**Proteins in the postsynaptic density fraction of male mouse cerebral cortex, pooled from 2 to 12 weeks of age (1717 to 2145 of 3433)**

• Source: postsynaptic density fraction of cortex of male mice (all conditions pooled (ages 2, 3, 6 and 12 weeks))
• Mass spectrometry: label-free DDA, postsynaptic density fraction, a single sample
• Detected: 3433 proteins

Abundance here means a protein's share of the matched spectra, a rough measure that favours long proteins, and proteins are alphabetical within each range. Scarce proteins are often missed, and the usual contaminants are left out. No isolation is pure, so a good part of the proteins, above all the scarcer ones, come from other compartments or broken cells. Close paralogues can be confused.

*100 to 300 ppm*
syntabulin isoform X1 (1039749048); actin-binding LIM protein 2 isoform X16 (1039771234); gamma-aminobutyric acid receptor subunit alpha-3 isoform X1 (1039796303); guanine nucleotide-binding protein (1051238); unnamed protein product (12833981); unnamed protein product (12841194); inhibitor of kappa light polypeptide enhancer in B-cells, kinase complex-associated protein, isoform CRA_a, partial (148670309); mCG144566, partial (148673911); RIKEN cDNA D130054N24, isoform CRA_f, partial (148693715); Chain A, Solution Structure Of The Sh3 Domain Binding Glutamic Acid- Rich Protein Like 3 (159162524); 3-ketoacyl-CoA thiolase A, peroxisomal precursor (18700004); dynactin subunit 5 (188219518); ubiquitin thioesterase OTUB1 (19527388); cytosolic acyl coenzyme A thioester hydrolase isoform 1 (225690616); CSC1-like protein 2 (226342964); mKIAA1060 protein (28972596); U7 snRNA-associated Sm-like protein LSm11 (29789219).

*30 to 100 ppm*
cytohesin-1 (10121123); saccharopine dehydrogenase-like oxidoreductase isoform X1 (1039727293); neurofascin isoform X23 (1039729046); integral membrane protein 2C isoform X1 (1039729723); ly6/PLAUR domain-containing protein 1 isoform X1 (1039730068); phosphatidylinositol 4,5-bisphosphate 5-phosphatase A isoform X1 (1039735923); echinoderm microtubule-associated protein-like 1 isoform X1 (1039741797); disks large homolog 5 isoform X1 (1039746878); kinesin-like protein KIF21A isoform X5 (1039748253); diacylglycerol kinase gamma isoform X1 (1039750424).
sickle tail protein isoform X14 (1039759760); proline-rich transmembrane protein 2 isoform X1 (1039779841); chromosome transmission fidelity protein 8 homolog isoform X1 (1039788270); GRAM domain-containing protein 1B isoform X1 (1039792938); GRIP1-associated protein 1 isoform X7 (1039797977); steroid dehydrogenase (1103845); epithelial protein lost in neoplasm-b (11127935); 112292957; neogenin isoform 1 precursor (112363082); 39S ribosomal protein L41, mitochondrial precursor (113461980).
phospholipase C beta3 (1150880); neurogranin (11528516); metabotropic glutamate receptor 8 isoform 1 precursor (116812904); phosphatidylinositol 3-kinase regulatory subunit alpha isoform 2 (117320524); sodium channel protein type 8 subunit alpha isoform 1 (117414174); cystatin C precursor (11762010); KH domain-containing, RNA-binding, signal transduction-associated protein 3 (117647236); NADH dehydrogenase subunit 5 (mitochondrion) (118200820); RNA-binding protein 39 isoform a (118403314); putative oxidoreductase GLYR1 isoform 1 (119392074).
1197836; NADP+-specific isocitrate dehydrogenase (12003362); ankyrin repeat domain-containing protein 34A (120953245); testican (1213029); Mib1 protein (124297185); S phase cyclin A-associated protein in the endoplasmic reticulum (124486797); microtubule-associated protein 9 (124486997); echinoderm microtubule-associated protein-like 5 (124487111); glutamate receptor ionotropic, kainate 3 precursor (124487364); tyrosine-protein phosphatase non-receptor type 23 (124517678).
neural cell adhesion molecule 1 isoform 1 precursor (124517689); SWI/SNF-related matrix-associated actin-dependent regulator of chromatin subfamily D member 1 (125347396); vesicular inhibitory amino acid transporter (125490380); E3 ubiquitin-protein ligase KCMF1 (126517505); Protein tyrosine phosphatase, receptor type, N polypeptide 2 (126632011); phosphatidylserine decarboxylase proenzyme, mitochondrial (126722757); unnamed protein product (12832989); unnamed protein product (12833378); unnamed protein product (12838255); unnamed protein product (12841721).
unnamed protein product (12841973); unnamed protein product (12842773); unnamed protein product (12843224); unnamed protein product (12844196); unnamed protein product (12845693); unnamed protein product (12847456); unnamed protein product (12852068); unnamed protein product (12852181); peptidyl-prolyl cis-trans isomerase NIMA-interacting 1 (12963653); OCIA domain-containing protein 1 isoform 1 (12963675).
ras-related protein Rab-3B (12963723); retinol dehydrogenase 14 (12963791); Poly(A) binding protein, cytoplasmic 4 (13096978); Vesicle transport through interaction with t-SNAREs homolog 1B (13124606); ras-related protein Rab-6A isoform 2 (13195674); unnamed protein product (1334149); guanine nucleotide-binding protein G(I)/G(S)/G(O) subunit gamma-10 precursor (13384616); 28S ribosomal protein S17, mitochondrial precursor (13384854); transmembrane protein 126A (13384870); mitochondrial fission 1 protein isoform 1 (13384998).
lon protease homolog 2, peroxisomal isoform 1 (13385298); multifunctional protein ADE2 (13385434); 39S ribosomal protein L49, mitochondrial (13385752); peptidyl-prolyl cis-trans isomerase D (13385854); 60S ribosomal protein L22-like 1 (13386010); NADH dehydrogenase [ubiquinone] 1 beta subcomplex subunit 2, mitochondrial precursor (13386096); cleavage and polyadenylation specificity factor subunit 5 (13386106); Rho GDP dissociation inhibitor (GDI) alpha (13435747); 1378143; sideroflexin 4 (13785618).
Solute carrier family 25 (mitochondrial carrier, palmitoylcarnitine transporter), member 29 (13879465); DNA-dependent ATPase SNF2H (14028669); male enhanced antigen 2/golgi autoantigen, golgin subfamily a, 3 (14149147); chapsyn-110 (14518291); CBP80/20-dependent translation initiation factor (145279233); ephrin type-A receptor 6 (145312274); nesprin-2 (145699091); Chain A, Crystal Structure Of Mouse Rab27b Bound To Gdp In Monoclinic Space Group (146386539); Nitrogen fixation gene 1 (S. cerevisiae) (14714866); Serine (or cysteine) peptidase inhibitor, clade E, member 2 (14715029).
28S ribosomal protein S35, mitochondrial (148235701); G-rich sequence factor 1 isoform 1 (148596934); amyloid beta (A4) precursor protein, isoform CRA_a, partial (148665902); mCG1038069, partial (148666048); mCG119115, isoform CRA_b, partial (148666225); synuclein, alpha, isoform CRA_b, partial (148666340); LanC (bacterial lantibiotic synthetase component C)-like 1, isoform CRA_b, partial (148667829); mCG112980, isoform CRA_b, partial (148667873); glypican 6, isoform CRA_b, partial (148668227); guanine nucleotide binding protein, alpha inhibiting 3, isoform CRA_a, partial (148670001).
transmembrane protein with EGF-like and two follistatin-like domains 1, isoform CRA_b, partial (148670383); exonuclease 3''-5'' domain-like 2, isoform CRA_a (148670716); mCG17605, isoform CRA_b, partial (148672076); RIKEN cDNA 1700012H17, isoform CRA_c, partial (148673748); 148674635; ADP-ribosylation factor GTPase activating protein 1, isoform CRA_c, partial (148675420); Treacher Collins Franceschetti syndrome 1, homolog, isoform CRA_c (148677853); transcription factor 25 (basic helix-loop-helix), isoform CRA_c, partial (148679790); nucleoporin 133 (148679813); eukaryotic translation initiation factor 5A, isoform CRA_d, partial (148680533).
mitofusin 2, isoform CRA_b, partial (148682839); pleckstrin homology domain containing, family B (evectins) member 1, isoform CRA_c (148684523); hyperpolarization-activated, cyclic nucleotide-gated K+ 1, partial (148686413); embigin (148686416); cysteine rich protein 2, isoform CRA_a, partial (148686612); RIKEN cDNA 6430598A04, isoform CRA_a, partial (148687294); general transcription factor II I, isoform CRA_f, partial (148687502); Bri3 binding protein, isoform CRA_a, partial (148687609); 148689471; 148690527.
electron transferring flavoprotein, beta polypeptide, isoform CRA_b (148690713); mCG14669, isoform CRA_b, partial (148691046); ubiquitin specific peptidase 14, isoform CRA_a, partial (148691054); PAP associated domain containing 1, isoform CRA_b, partial (148691104); anillin, actin binding protein (scraps homolog, Drosophila), isoform CRA_b, partial (148693327); secretory carrier membrane protein 5, isoform CRA_a, partial (148693956); nucleoporin 160, isoform CRA_b, partial (148695543); vacuolar protein sorting 39 (yeast), isoform CRA_b, partial (148696043); mCG17252, isoform CRA_b, partial (148698409); vacuolar protein sorting 41 (yeast), isoform CRA_c, partial (148700761).
guanine nucleotide binding protein (G protein), gamma 4 subunit (148700816); mCG19305, isoform CRA_c, partial (148702702); RIKEN cDNA 4932417H02, isoform CRA_a (148702766); 148703339; pericentriolar material 1, isoform CRA_a (148703569); RAB15, member RAS oncogene family, isoform CRA_b, partial (148704501); proteasome (prosome, macropain) subunit, alpha type 3, isoform CRA_e, partial (148704620); mCG3164, partial (148704663); Yamaguchi sarcoma viral (v-yes) oncogene homolog 1, isoform CRA_b, partial (148705448); gamma-aminobutyric acid (GABA-A) receptor, subunit alpha 4, isoform CRA_a, partial (148705863).
phosphodiesterase 9A, isoform CRA_b, partial (148708411); mCG113425, partial (148708852); unc-5 homolog A (C. elegans), isoform CRA_b, partial (148709219); Na(+)/H(+) exchange regulatory cofactor NHE-RF2 (148880105); F1F0 ATP synthase E subunit (1491942); Mitochondrial ribosomal protein L3 (15029810); Evolutionarily conserved signaling intermediate in Toll pathway, mitochondrial (150382601); PNMA-like protein 2 (153791731); 15637134; eukaryotic translation initiation factor 4H isoform 1 (15808988).
intracellular hyaluronan-binding protein 4 (160333783); protein SERAC1 isoform 3 (161169010); ran-binding protein 9 (161353515); type II keratin 5 (16303309); SH3 and multiple ankyrin repeat domains protein 2 isoform a (164607122); UMP-CMP kinase (165377065); RING finger and SPRY domain-containing protein 1 precursor (165972349); storkhead-box protein 2 isoform 1 (166851842); nuclear pore glycoprotein p62 (16716349); 39S ribosomal protein L27, mitochondrial (16716447).
Rtcd1 protein (16741389); mitogen-activated protein kinase kinase kinase 5 (171846249); nuclear pore membrane glycoprotein 210 precursor (172073152); 39S ribosomal protein L43, mitochondrial (17298676); Transmembrane protein 30A (17391158); growth hormone-inducible transmembrane protein (17505218); Methylmalonic aciduria (cobalamin deficiency) type A (18314535); Trafficking protein particle complex subunit 10 (187663993); type I inositol 1,4,5-trisphosphate 5-phosphatase isoform b (188219602); arf-GAP with Rho-GAP domain, ANK repeat and PH domain-containing protein 2 (189458894).
mitotic phosphoprotein 44 (19223941); betaCstF-64 variant 3 (192764312); kinesin motor protein (1928995); BC003940 protein, partial (19344056); TBC1 domain family member 10A (19527240); ES1 protein homolog, mitochondrial precursor (20070420); Syntaxin-7 (20139979); Mitochondrial ribosomal protein S28 (20306630); 39S ribosomal protein L14, mitochondrial precursor (21312028); cdc42 effector protein 1 (21312428).
uncharacterized aarF domain-containing protein kinase 1 precursor (21312430); armadillo repeat-containing protein 1 (21312676); 39S ribosomal protein L13, mitochondrial (21312936); 39S ribosomal protein L53, mitochondrial (21313040); transcriptional repressor p66-beta (21314854); E3 ubiquitin-protein ligase RNF126 (21362321); histone H1.5 (21426893); NADH dehydrogenase [ubiquinone] 1 alpha subcomplex subunit 3 (21539587); cytochrome b-c1 complex subunit 6, mitochondrial (21539599); GTP-binding protein Di-Ras1 (21644583).
myeloid leukemia factor 2 (21703770); BAG family molecular chaperone regulator 2 (21703784); ras and Rab interactor 1 (21703974); potassium voltage-gated channel subfamily Q member 3 (21999195); SNF related kinase (223462828); Sh2d5 protein, partial (22477590); Mrpl4 protein, partial (22478084); actin-related protein 2/3 complex subunit 5 (224809382); F-BAR domain only protein 2 (224994271); T-lymphoma invasion and metastasis-inducing protein 1 isoform 1 (225543222).
NADP-dependent malic enzyme, mitochondrial (225579045); proteasome subunit beta type-2 (227116345); probable threonine--tRNA ligase 2, cytoplasmic (227908819); dnaJ homolog subfamily B member 2 isoform 3 (229577332); Eif3b protein (23271707); lysM and putative peptidoglycan-binding domain-containing protein 1 (23821021); proteasome subunit beta type-6 precursor (238231384); Chain A, Crystal Structure Of The Nuclear Export Complex Crm1- Snurportin1-Rangtp (238537882); E3 ubiquitin-protein ligase TRIM32 (239937489); Usp30 protein, partial (24047300).
tau-tubulin kinase 1 (242247093); phytanoyl-CoA hydroxylase-interacting protein-like isoform 1 (242397483); AP-3 complex subunit mu-1 (254281313); serine/threonine-protein phosphatase PGAM5, mitochondrial isoform 2 (254587960); ADP/ATP translocase 4 (254692892); 39S ribosomal protein L40, mitochondrial precursor (255003746); peptide deformylase, mitochondrial (255003823); amine oxidase [flavin-containing] B (257196228); armadillo repeat-containing protein 8 isoform 1 (260763997); WD repeat-containing protein 13 isoform 1 (261878588).
unnamed protein product (26351407); unnamed protein product (26354943); unnamed protein product (26354955); unnamed protein product (26389590); oligosaccharyltransferase (2662377); glutathione peroxidase (2673845); succinate-semialdehyde dehydrogenase, mitochondrial precursor (27369748); translation factor Guf1, mitochondrial isoform 1 (27370038); sodium- and chloride-dependent GABA transporter 3 (27370360); transmembrane protein 11, mitochondrial isoform 1 (27734998).
tubulin beta-6 chain (27754056); putative membrane associated progesterone receptor component (2801793); protein FAM171B precursor (28202059); repressor of yield of DENV protein homolog (28316794); Wolfram syndrome 1 homolog (human) (28422739); Chain A, Crystal Structure Of Mouse Vps26b In Spacegroup P41 21 2 (285803791); mKIAA1850 protein (28972858); mKIAA1896 protein (28972868); ubiquitin carboxyl-terminal hydrolase 46 (29243896); 39S ribosomal protein L15, mitochondrial isoform 1 precursor (295054166).
Atp6v0c protein, partial (29747890); 39S ribosomal protein L47, mitochondrial (29826332); ras-related protein Rab-6B (30424655); inactive hydroxysteroid dehydrogenase-like protein 1 (30424792); retinol dehydrogenase 13 isoform 1 precursor (30425078); protein FAM163B (30425144); beta-actin-like protein 2 (30425250); gamma-aminobutyric acid receptor subunit alpha-5 precursor (30578386); G-protein coupled receptor family C group 5 member B isoform 1 precursor (307746883); 308198630.
serine/threonine-protein kinase WNK1 isoform 5 (312283631); muscarinic acetylcholine receptor M1 (31542388); transmembrane protein 214 (31559970); Acbd5 protein, partial (31566352); superoxide dismutase (31980762); SRSF protein kinase 1 (31982726); peptidyl-tRNA hydrolase 2, mitochondrial isoform a (33239415); calcyclin-binding protein (33468885); synaptic vesicle membrane protein VAT-1 homolog (33859662); ras-related protein Rab-21 (33859751).
regulating synaptic membrane exocytosis protein 4 (33942097); synaptotagmin-1 isoform 2 (356640231); mKIAA0711 protein (37360058); mKIAA1433 protein (37360382); mKIAA1861 protein (37360580); cytochrome b-c1 complex subunit 9 (37574048); serine/threonine-protein phosphatase 2A 56 kDa regulatory subunit beta isoform (37718993); Pnkd protein (37747507); Chain H, Mouse Constitutive 20s Proteasome In Complex With Pr-957 (378792310); Chain K, Mouse Constitutive 20s Proteasome In Complex With Pr-957 (378792313).
leucine-rich repeat-containing protein 75A (38524604); mKIAA0617 protein (39104526); amyloid beta A4 precursor protein-binding family A member 2 (39930317); ubiquitin-conjugating enzyme E2 variant 1 isoform 2 (42741690); 28S ribosomal protein S26, mitochondrial precursor (46402169); fibronectin isoform a precursor (46849812); cytochrome c oxidase subunit VIaL (475707); mKIAA0024 protein (50510331); mKIAA0830 protein (50510657); mKIAA1026 protein (50510765).
mKIAA1805 protein (50511119); small zinc finger-like protein (5107168); oxysterol-binding protein-related protein 8 isoform a (51243034); 26S proteasome non-ATPase regulatory subunit 4 isoform 1 (530537251); transmembrane protein 201 isoform c (546231934); protein phosphatase 1E (54873617); Rnmtl1 protein, partial (54887339); aspartate beta-hydroxylase domain-containing protein 2 (55926229); X-ray repair cross-complementing protein 5 isoform X1 (568906183); zinc transporter ZIP10 isoform X1 (568906264).
stromal membrane-associated protein 1 isoform X1 (568907145); kinesin-associated protein 3 isoform X1 (568910514); FERM domain-containing protein 4A isoform X4 (568912328); spectrin alpha chain, non-erythrocytic 1 isoform X3 (568913208); C-Jun-amino-terminal kinase-interacting protein 1 isoform X1 (568915859); protein TANC1 isoform X1 (568918098); tumor protein D54 isoform X3 (568920389); neuroligin-1 isoform X1 (568920807); uncharacterized protein KIAA1109 isoform X1 (568920870); glutathione S-transferase Mu 1 isoform X1 (568921830).
muscleblind-like protein 1 isoform X1 (568923410); protein transport protein Sec24B isoform X1 (568924855); importin subunit alpha-7 isoform X1 (568928522); rap1 GTPase-activating protein 1 isoform X2 (568930436); AT-rich interactive domain-containing protein 1A isoform X1 (568932200); cytoplasmic polyadenylation element-binding protein 2 isoform X1 (568934166); protocadherin-7 isoform X1 (568934353); regulator of G-protein signaling 12 isoform X1 (568934569); protein furry homolog-like isoform X1 (568934604); actin-like protein 6B isoform X1 (568938570).
ras-associating and dilute domain-containing protein isoform X1 (568938676); zinc finger protein 638 isoform X3 (568941006); solute carrier family 2, facilitated glucose transporter member 3 isoform X1 (568941242); SH3 and multiple ankyrin repeat domains protein 1 isoform X2 (568947829); voltage-dependent P/Q-type calcium channel subunit alpha-1A isoform X2 (568955963); leucine-rich repeat and immunoglobulin-like domain-containing nogo receptor-interacting protein 1 isoform X1 (568961311); dnaJ homolog subfamily A member 4 isoform X1 (568961808); protein-L-isoaspartate(D-aspartate) O-methyltransferase isoform X1 (568965099); poly(rC)-binding protein 3 isoform X1 (568968121); probable E3 ubiquitin-protein ligase DTX3 isoform X1 (568968995).
merlin isoform X1 (568969983); coiled-coil domain-containing protein 85A isoform X1 (568970157); kinesin-like protein KIF3A isoform X1 (568971862); DNA ligase 3 isoform X1 (568971910); breast carcinoma-amplified sequence 3 homolog isoform X1 (568972299); rap1 GTPase-activating protein 2 isoform X3 (568974591); formin-like protein 1 isoform X3 (568975037); peptidyl-tRNA hydrolase ICT1, mitochondrial isoform X1 (568975500); polypeptide N-acetylgalactosaminyltransferase 16 isoform X1 (568978603); metastasis-associated protein MTA1 isoform X1 (568978698).
coiled-coil domain-containing protein 85C isoform X1 (568980247); disco-interacting protein 2 homolog C isoform X1 (568981372); high affinity cAMP-specific and IBMX-insensitive 3',5'-cyclic phosphodiesterase 8B isoform X1 (568984334); protein FAM107A isoform X1 (568985430); ubiquitin carboxyl-terminal hydrolase 7 isoform X1 (568995352); vacuolar protein sorting-associated protein 52 homolog isoform X1 (568999945); microtubule cross-linking factor 1 isoform X1 (569001471); MAM domain-containing glycosylphosphatidylinositol anchor protein 1 isoform X1 (569001869); nucleoporin SEH1 isoform X1 (569004573); PH and SEC7 domain-containing protein 1 isoform X3 (569007927).
E3 ubiquitin-protein ligase HUWE1 isoform X1 (569012162); NADH dehydrogenase subunit 4 (mitochondrion) (mitochondrion) (574587355); regulating synaptic membrane exocytosis protein 1 isoform 1 (57528312); golgin subfamily A member 7B (58037239); DDB1- and CUL4-associated factor 7 (58037257); mKIAA4091 protein (60360524); mKIAA4141 protein (60360540); mKIAA4241 protein (60360638); SAFB-like transcription modulator isoform a (62243815); translocon-associated protein alpha, muscle specific isoform (62548848).
chromatin target of PRMT1 protein isoform 1 (657940858); ubiquitin carboxyl-terminal hydrolase 10 isoform 1 (6678493); 55 kDa erythrocyte membrane protein (6678924); glycylpeptide N-tetradecanoyltransferase 1 (6679082); membrane-associated phosphatidylinositol transfer protein 1 (6679339); gamma-aminobutyric acid receptor subunit alpha-2 precursor (6679901); calreticulin precursor (6680836); cold-inducible RNA-binding protein (6680946); barrier-to-autointegration factor (6753178); cadherin-4 isoform 1 preproprotein (6753376).
cyclin-dependent kinase 5 activator 1 (6753384); HCLS1-associated protein X-1 isoform 1 (6754160); 5'-nucleotidase precursor (6754900); sequestosome-1 isoform 1 (6754954); protein kinase C epsilon type (6755084); proteasome subunit alpha type-4 (6755196); band 3 anion transport protein (6755560); pannexin 2 (68522178); Chain A, Crystal Structure Of Mouse Vps29 Complexed With Mn2+ (71042152); proteasome subunit alpha type-7 isoform 1 (7106389).
Dkc1 protein (71534070); probable G-protein coupled receptor 162 (7305103); endophilin-A2 isoform 1 (7305485); mitochondrial import inner membrane translocase subunit Tim9 (7305573); Phosphatidylglycerophosphatase and protein-tyrosine phosphatase 1 (73621421); unnamed protein product (74138700); unnamed protein product (74141008); unnamed protein product (74141836); unnamed protein product (74146742); unnamed protein product (74184778).
unnamed protein product (74188197); unnamed protein product (74193793); unnamed protein product (74195524); unnamed protein product (74200682); unnamed protein product (74200747); unnamed protein product (74207672); unnamed protein product (74211297); unnamed protein product (74215288); E3 ubiquitin-protein ligase TRIP12 isoform X1 (755493353); cell adhesion molecule 3 isoform X1 (755495987).
ubiquinol-cytochrome-c reductase complex assembly factor 1 isoform X1 (755500251); adenylate kinase isoenzyme 5 isoform X1 (755503815); 1-phosphatidylinositol 4,5-bisphosphate phosphodiesterase eta-2 isoform X1 (755509729); NT-3 growth factor receptor isoform X1 (755520795); liprin-alpha-1 isoform X1 (755524176); transcription elongation factor, mitochondrial isoform X1 (755539474); cadherin-9 isoform X1 (755550275); ADP-ribosylation factor GTPase-activating protein 3 isoform X1 (755551991); kalirin isoform X24 (755553818); serine/threonine-protein phosphatase 2A 56 kDa regulatory subunit delta isoform isoform X1 (755556338).
transcriptional regulator ATRX isoform X1 (755565320); rho GTPase-activating protein 35 (75677442); microtubule-associated tumor suppressor candidate 2 homolog (75832043); ras-related protein Rab-10 (7710086); striatin-interacting proteins 2 isoform a (83627727); glucose-fructose oxidoreductase domain-containing protein 1 precursor (85701893); transcription elongation factor B polypeptide 1 isoform 1 (882939105); tubulin alpha-4A chain isoform 2 (922959903); myotubularin-related protein 1 isoform D (922959942); mitogen-activated protein kinase 10 isoform 1x (970112998).
destrin (9790219); nucleoside diphosphate kinase C (9931512).